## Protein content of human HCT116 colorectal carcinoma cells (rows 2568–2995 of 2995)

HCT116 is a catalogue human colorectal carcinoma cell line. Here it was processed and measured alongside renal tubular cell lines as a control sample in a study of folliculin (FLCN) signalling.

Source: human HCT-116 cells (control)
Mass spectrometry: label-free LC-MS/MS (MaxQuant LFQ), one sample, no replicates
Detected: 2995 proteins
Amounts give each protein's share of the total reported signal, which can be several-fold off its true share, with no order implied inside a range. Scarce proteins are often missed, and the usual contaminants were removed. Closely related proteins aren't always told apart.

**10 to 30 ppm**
A1BG
AATF
ANKRD40
ATG7
ATL2/ATL1
BAZ1A
BMP4
BRAT1
BROX
CCND1
CD276
CDC73
CDH1
CDKN1A
CDKN2AIP
CMSS1
COMMD4
CTU1
DDRGK1
DDX52
DNAJB12
DSCC1
DUSP11
DUSP12
ECD
FAM91A1
FAT1
FBXO30
GFER
GM2A
GNL3L
GTF2E2
GTPBP1
HCCS
HMCES
HS2ST1
HSD17B12
HSF1
IKBKG
ITPK1
JUND
KIAA2013
KPNA1
LRCH3
MARK2
MRPS24
MTERF3
NDUFB11
NOL9
NSDHL
OSBPL8
PICALM/SNAP91
PKN1
PLAU
PLK1
POLR1B
PRCC
PRORP
QRICH1
RNF113A
RNF114
RPAP1
RPS6KA1
RPS6KB1
RRAS
SCYL2
SEL1L
SETD3
SP1
SPTLC2
STRN
STX18
TEX30
TJP2
TMEM126A
TOE1
TONSL
TRMT6
TRNT1
TXNDC9
UQCC2
USP13
USP3
UTP6
WDR33
WDR45B
WTAP
XRCC4
YIPF3
ZC3H8
ZC3HC1

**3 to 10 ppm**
AARS2
ABRAXAS2
ACOT11
ACSL1/ACSL6
ACTR5
ACTR8
AFG2A
AGO2
AHCTF1
AK6
AKAP11
AKAP9
AKT1/AKT3
ALDH4A1
ALG5
ALKBH1
ANKRD17
ANKRD28/ANKRD44
ANKRD54
ANKS1A
APP
ARHGEF16
ARHGEF7
ARID2
ARL2BP
ARMC1
ASH2L
ATXN3
AURKB
B4GALT5
BABAM1
BDH1
BIRC5
BIRC6/MIEF2
BORCS7
BRAP
C5orf22
CACTIN
CARMIL2
CASP6
CCNK
CD109
CD320
CDK12
CEP131
CHAC2
CHCHD5
CHID1
CHTF18
CHTF8
CHUK
CNOT10
CNOT2
CNOT4
COG4
COIL
CPNE7
CPSF4
CRNKL1
CTPS2
CUSTOS
DCTN5
DDX28
DHODH
DIP2B/DIP2C
DKK1
DNAAF5
DNAJC10
DNAJC13
DUS3L
DVL2
ECSIT
ECT2
EDRF1
EED
EGLN1/EGLN3
EIPR1
ELOVL1
ENDOD1
ENPP4
EPB41
EPPK1
ESPN
EYA3
FHIP2A/FHIP2B
FIBP
FKBP10
FNBP1L
FNDC3B
FOCAD
FTSJ1
GALM
GALNT1
GAN
GCAT
GCFC2
GID8
GINS3
GIT1
GLA
GNPDA2
GOLGB1/CGAS
GPALPP1
GTF2E1
GTF2H1
GUF1
GYS1/GYS2
HAX1
HDHD2
HERC2
HERC5
HINT3
HOOK2
HPF1
HSDL1
INTS11
INTS3
INTS7
INTS9
ISCU
ITCH/WWP1/WWP2
JAG2/JAG1
KAT7
KDM2A
KIF11
KIF20A
KIF22
LAMC1/LAMC3
LGALSL
LIG3
LRRC1
LRSAM1
LRWD1
LSS
MAP2K7
MAP7
MAX
MCC
MDK
MED18
METTL16
MINPP1
MLLT1
MON2
MORF4L1
MPDU1
MPI
MPLKIP
MRPL9
MRPS6
MTUS1
MYD88
MYO18A
NAA35
NAB2
NABP2
NAGA
NAPRT
NCDN
NCSTN
NDUFA11
NDUFAF4
NECTIN2
NELFCD
NMNAT1
NMU
NOL10
NOM1
NUDT1
NUDT12
OCLN
ORMDL3/ORMDL1/ORMDL2
OTUD4
OTULIN
PARG
PARS2
PAXBP1
PDHX
PDS5B
PDXP
PEX3
PIGS
PISD
PKIB
PMVK
POGZ
POLE
POLR1A
POLR1F
PPP1R10
PPP4R3A
PRC1
PREB
PRKCD
PSMG4
PTDSS2
RAB5A
RABL3
RACGAP1
RAD18
RAMAC
RBFOX2/RBFOX1
RBM19
RBM5
RBPJ
RHOF
RIF1
RINT1
RMND5A
RNF138
RNF14
RNF214
RPE/RPEL1
RPP25L
RPP30
RPP40
RPRD2
RPTOR
RRM2B
RSRC2
RTF1
SCAF8
SCO2
SDHD
SEC11A
SEC14L2
SELENOF
SFSWAP
SIN3A
SLC12A4/SLC12A6
SLC1A3
SLC25A19
SLC25A32
SLC35F2
SLC44A1
SLU7
SMAD1
SMARCAD1
SMG8
SMYD5
SNTB2
SNX17
SPAG5
SPIN1/SPIN3
SQOR
SRBD1
SRC/FYN
SRFBP1
STARD7
STEEP1
SULT1A3/SULT1A4
SYTL2
TAP2
TBC1D10B
TBC1D24
TBC1D8B
TELO2
TERF2
TFIP11
THBS1
THNSL1
THOC2
TIMMDC1
TMEM106B
TRIM26
TRIM56
TRMT2A
TRMT5
TSC22D2/TSC22D1
TTC27
TTF2
UBE2G1
UBE4B
UBR7
UFSP2
USP16
USP48
UTP11
UTP25
VANGL1
VIRMA
VPS26C
VPS33B
VPS37A
VPS51
VRK2
WAC
WAPL
WDR26
WDR48
YTHDC1
YTHDC2
ZC3H13
ZCCHC3
ZFP91
ZMYM3
ZNF280C
ZNF638
ZNG1C/ZNG1A/ZNG1B/…
ZWINT

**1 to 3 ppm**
AGPAT2
ALKBH5
ASB6
BUB1
CDC27
CDCA5
CDYL
CEP170B
CEP78
CWC25
DHX32
EHMT2
ENDOG
FNBP4
GATC
GOLGA1
GPSM1
HAUS5
HCK/LYN
L3MBTL3
MAZ
MED1
MED23
MICU2
NDUFB5
NRP2
RBM33
RWDD4
SUGP1
TAF6
TAF9/TAF9B
TIPIN
TLK1
TMEM70
TSSC4

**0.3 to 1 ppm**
MORF4L2
NCK2